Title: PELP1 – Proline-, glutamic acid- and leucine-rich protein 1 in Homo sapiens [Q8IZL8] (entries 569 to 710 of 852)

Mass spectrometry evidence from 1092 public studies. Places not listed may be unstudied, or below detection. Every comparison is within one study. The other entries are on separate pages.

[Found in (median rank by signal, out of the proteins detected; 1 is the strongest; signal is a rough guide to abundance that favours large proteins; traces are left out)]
• SNU-387 cells | #2800 of 6300 (2 studies, 2500 to 3100)
• fibroblasts (Homo sapiens with human cytomegalovirus) | #2900 of 6600 (1 study)
• CD4+ CAR-T cells | #2500 of 5100 (1 study)
• stem cell-derived cardiomyocyte aggregates | #2200 of 4000 (1 study)
• liver metastasis | #3000 of 7000 (1 study)
• iPSC-derived dopaminergic neurons | #3300 of 8800 (1 study)
• 2-cell embryo | #2800 of 6100 (1 study)
• olfactory neuroepithelial cells | #1900 of 2900 (1 study)
• Huh-7 Lunet cells | #1900 of 2700 (1 study)
• SK-N-SH cells (Homo sapiens with Severe acute respiratory syndrome coronavirus 2) | #2500 of 4600 (1 study)
• adrenal gland | #3000 of 6900 (2 studies, 2800 to 3200)
• Caki-1 cells | #2100 of 3400 (1 study)
• blastocyst | #2800 of 5800 (1 study)
• adipose tissue mast cells | #2000 of 3000 (1 study)
• dental pulp stem cells | #2400 of 4400 (1 study)
• microglia | #3100 of 7200 (1 study)
• skin | #2300 of 3800 (4 studies, 1600 to 2900)
• colorectal adenoma | #2700 of 5200 (2 studies, 2600 to 2800)
• MDA-MB-415 cells | #2400 of 4000 (1 study)
• myotubes | #2300 of 3700 (2 studies, 1200 to 3300)
• paraganglioma | #2200 of 3500 (1 study)
• retinal pigment epithelium | #3200 of 7100 (1 study)
• lung | #3300 of 7300 (4 studies, 2400 to 4000)
• T47D cells | #2900 of 5600 (5 studies, 1200 to 3700)
• cholangiocytes | #3300 of 7500 (1 study)
• monocyte-derived macrophages | #2900 of 5700 (4 studies, 890 to 3900)
• peripheral blood mononuclear cells | #3000 of 6100 (4 studies, 400 to 3800)
• patient-derived glioblastoma cells | #2500 of 4100 (1 study)
• colon | #2600 of 4400 (3 studies, 1800 to 2800)
• QH cells | #2300 of 3500 (1 study)
• low-density neutrophils | #2200 of 3200 (1 study)
• pancreatic tumor | #3600 of 8200 (2 studies, 3100 to 4000)
• Caki-2 cells | #2200 of 3300 (1 study)
• monocyte-derived mature dendritic cells (Homo sapiens with Human alphaherpesvirus 1) | #2500 of 3900 (1 study)
• articular chondrocytes | #3400 of 7200 (1 study)
• ECRF24 cells | #2300 of 3300 (1 study)
• placenta barrier model | #3400 of 7000 (1 study)
• OKF6/TERT1 cells | #2600 of 4100 (1 study)
• HCC1937 cells | #2600 of 4100 (1 study)
• monocyte-derived mature dendritic cells | #2600 of 3900 (1 study)
• NCI-H2030 cells | #3100 of 5600 (2 studies, 2900 to 3400)
• epidermis of skin equivalent | #2500 of 3700 (1 study)
• intestinal organoid monolayers (Homo sapiens with microbial community) | #3300 of 6300 (1 study)
• Mast97 cells | #3900 of 8700 (1 study)
• aortic smooth muscle cells | #3100 of 5300 (1 study)
• THP-1 macrophages | #3100 of 5500 (5 studies, 3000 to 4500)
• lung microvascular endothelial cells | #2900 of 4600 (1 study)
• metastatic pancreatic ductal adenocarcinoma tumor | #3500 of 7000 (1 study)
• AGS cells | #3100 of 5300 (3 studies, 1900 to 3300)
• MAST109 cells | #4000 of 8700 (1 study)
• KCNR cells | #4100 of 8700 (1 study)
• synovial membrane | #3600 of 7000 (1 study)
• KGN cells | #3000 of 4600 (2 studies, 2500 to 3400)
• blood neutrophils | #3100 of 5000 (1 study)
• thoracic aorta | #3700 of 6800 (1 study)
• HFFF-TERT fibroblasts (Homo sapiens with human cytomegalovirus) | #3800 of 7300 (1 study)
• bile duct | #3000 of 4600 (1 study)
• breast | #3600 of 6600 (2 studies, 2700 to 4500)
• kidney tubulointerstitium | #3700 of 6800 (1 study)
• kidney | #3100 of 4500 (3 studies, 1400 to 3300)
• anterior lens capsule | #3400 of 5500 (1 study)
• HaCaT cells (Homo sapiens with Human alphaherpesvirus 1) | #3600 of 5800 (1 study)
• VL-17A cells | #3900 of 6100 (1 study)
• hippocampal graft (Homo sapiens with Mus musculus) | #4400 of 7600 (1 study)
• THP-1 macrophages (Homo sapiens with Vaccinia virus) | #4400 of 7200 (1 study)
• liver spheroids | #4100 of 5900 (1 study)
• transplanted colon organoids | #4600 of 6700 (1 study)
• white matter | #4700 of 6900 (1 study)
• prefrontal cortex | #5400 of 8500 (1 study)

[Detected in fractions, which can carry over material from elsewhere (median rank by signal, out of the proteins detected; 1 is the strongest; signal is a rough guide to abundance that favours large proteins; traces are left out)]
• HEK293 cells, polysome fractions 11-20 | #48 of 2300 (1 study)
• HEK293F cells, nucleus | #140 of 5100 (1 study)
• HEK293 cells, chromatin | #220 of 4500 (1 study)
• RPE1 cells, chromatin | #260 of 4600 (1 study)
• pancreatic cancer cell lines, nucleus | #230 of 2800 (1 study)
• HEK293 cells, polysome fractions 9-10 | #250 of 2900 (1 study)
• U2OS cells, microtubule-enriched residue | #280 of 2800 (1 study)
• foreskin fibroblasts, nucleus | #350 of 4500 (1 study)
• HCT116 cells, nucleus | #320 of 2700 (3 studies, 210 to 550)
• KBM-7 cells, chromatin | #360 of 3200 (1 study)
• IMR-90 cells, insoluble fraction | #560 of 7300 (1 study)
• HAP1 cells, nucleus | #330 of 2400 (1 study)
• HEK293 cells, Sarkosyl-soluble fraction | #440 of 3300 (1 study)
• rhabdomyosarcoma cells, membranes | #540 of 4500 (1 study)
• RS4;11 cells, cell surface | #420 of 2600 (1 study)
• HEK293T cells, SEC61b-positive ER membrane vesicles | #340 of 1700 (1 study)
• metastatic melanoma tissue, extracellular vesicles | #660 of 6000 (1 study)
• EBV B lymphoblastoid cells, cell surface | #470 of 2700 (1 study)
• naive pluripotent stem cells, chromatin | #740 of 5600 (1 study)
• U2OS cells, chromatin | #610 of 3600 (2 studies, 410 to 820)
• HEK293T cells, extracellular vesicles | #700 of 4200 (1 study)
• Huh7 cells, nucleus | #720 of 4200 (1 study)
• HEK293T cells, FUS droplets | #550 of 2400 (1 study)
• AMO-1 cells, cell surface | #560 of 2400 (2 studies, 350 to 770)
• BEL-1 cells, cell surface | #570 of 2300 (1 study)
• iPSC-derived cortical neurons, insoluble fraction | #700 of 3200 (1 study)
• KOPN-8 cells, cell surface | #580 of 2100 (1 study)
• U2OS cells, nucleus | #630 of 2300 (2 studies, 470 to 790)
• MIA PaCa-2 cells, membranes | #620 of 2300 (1 study)
• HEK293 cells, exported nanoparticle-condensate complexes | #660 of 2500 (1 study)
• HEK293T cells, microsomes | #1100 of 6400 (1 study)
• fetal cortex cerebroids, insoluble extracellular matrix fraction | #690 of 2500 (1 study)
• SU-DHL-5 cells, chromatin | #810 of 3400 (1 study)
• BEAS-2B cells, nucleus | #850 of 3600 (1 study)
• REH cells, cell surface | #680 of 2300 (1 study)
• kidney organoids, extracellular matrix | #900 of 3500 (1 study)
• iPSC-derived cardiac fibroblast matrix, decellularized extracellular matrix | #1200 of 5700 (1 study)
• HEK293T cells, REEP5-positive ER membrane vesicles | #970 of 3700 (1 study)
• HEK293 cells, nucleoplasm | #980 of 3700 (2 studies, 890 to 1100)
• kidney organoids, cellular fraction | #1100 of 4100 (1 study)
• NGP cells, plasma membrane | #1400 of 5500 (1 study)
• MDA-MB-231 cells, nucleus | #1300 of 4600 (1 study)
• LAPC-4 cells, extracellular vesicles | #1400 of 5600 (1 study)
• fibroblasts, nucleus (Homo sapiens with Murine respirovirus) | #1600 of 6600 (1 study)
• IMR-90 cells, soluble fraction | #1700 of 7100 (1 study)
• fibroblasts, nucleus | #1700 of 6600 (1 study)
• engineered vascular tissue, soluble extract | #1900 of 8100 (1 study)

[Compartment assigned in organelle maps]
• nucleus | U2OS cells, NCI-H1568 cells, NCI-H1975 cells, NCI-H2009 cells, NCI-H727 cells, Flp-In 293 cells, MRC-5 cells, liver, HEK293 cells, SGBS adipocytes, SGBS preadipocytes, iNeurons, CFBE41o- cells

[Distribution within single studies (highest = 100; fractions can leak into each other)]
• hepatic stellate cells 100, liver sinusoidal endothelial cells 91, hepatocytes 45, Kupffer cells 37
• induced pluripotent stem cells 100, HT-29 cells 81, RKO cells 39
• RS4;11 cells cell surface 100, EBV B lymphoblastoid cells cell surface 63, KOPN-8 cells cell surface 49, BEL-1 cells cell surface 47, down to BV-173 cells cell surface 28
• RS4;11 cells 100, HEL92.1.7 cells 82, OCI-AML3 cells 80, SD-1 cells 75, down to Mono-Mac-6 cells 31
• KYSE-270 cells 100, SU.86.86 cells 71, COR-L24 cells 26, TT cells 25
• induced pluripotent stem cells 100, iPSC-derived endothelial cells 30, HUVEC 26
• HEK293T cells 100, CAL-33 cells 91, SK-N-AS cells 65, Jurkat cells 46
• NCI-H1975 cells 100, SK-MEL-2 cells 73, BLM cells 72, SK-MEL-147 cells 70, down to A431 cells 34
• MIA PaCa-2 cells 100, HPAC cells 81, AsPC-1 cells 73, Panc 10.05 cells 38, down to SW1990 cells 26
• A2780 cells 100, KURAMOCHI cells 90, ES-2 cells 73, NIH:OVCAR-3 cells 61, down to SK-OV-3 cells 45
• fractions of neural stem cells: nucleus 100, whole 31, cytosol 18
• MCF10A cells 100, BT-549 cells 54, MDA-MB-231 cells 23
• fractions of HEK293T cells: microsomes 100, REEP5-positive ER membrane vesicles 81, whole 50
• fractions of HEK293T cells: SEC61b-positive ER membrane vesicles 100, microsomes 69, whole 29

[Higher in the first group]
• dBET6-resistant vs parental, in human A1847 ovarian cancer cells: 1.5-fold (n=4)
• triple-negative breast tumor vs matched adjacent non-tumor tissue, in surgically resected breast tissue from patients with triple-negative breast cancer: 1.5-fold (n=9)
• development group (neonates and infants) vs children and adults, in brain microvessels isolated from post-mortem human cortex: 2.7-fold (n=10)
• invasive carcinoma vs FOXJ1-negative epithelium, in laser-microdissected epithelial cells from human fallopian tube lesions and high-grade serous carcinoma: 1.6-fold (n=6)
• cPDS vs untreated, in human HEK293T cells: 1.6-fold (n=5)
• HNF4A DNA-binding domain deletion vs wild type, at day 9, in hepatic progenitor cells (day 9 of differentiation) derived from human embryonic stem cells: 1.6-fold (n=4)
• MERS-CoV infection (24 h) vs mock, in human Huh7 hepatoma cells: 1.3-fold (n=3)
• iPSC 201B7 vs parental dermal fibroblasts, in human induced pluripotent stem cells 201B7 vs human dermal fibroblasts HDF1388 in culture: 3.4-fold (n=3)
• activation for 6 h vs unstimulated, in human Jurkat T cells: 1.7-fold (n=3)
• chronic BRAF-inhibitor resistant vs parental, both DMSO-treated, in human K029A melanoma cells: 1.5-fold (n=3)
• differentiation day 4 (96 h) vs proliferating myoblasts (day -1), in immortalized human KM155C25 skeletal muscle satellite cells: 1.4-fold (n=3)